**CTHT_0011000, Septin-type G domain-containing protein in Chaetomium thermophilum [G0S0R8]**

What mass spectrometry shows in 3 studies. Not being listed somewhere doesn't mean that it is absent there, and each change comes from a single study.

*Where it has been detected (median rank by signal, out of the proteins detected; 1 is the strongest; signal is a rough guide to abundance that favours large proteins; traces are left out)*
cultured cells  #290 of 5000 (1 study)
mycelium  #270 of 3700 (1 study)

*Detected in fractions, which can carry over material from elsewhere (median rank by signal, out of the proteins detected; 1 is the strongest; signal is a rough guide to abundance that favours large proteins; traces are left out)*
cultured cells, high-molecular-weight SEC fractions  #26 of 3000 (1 study)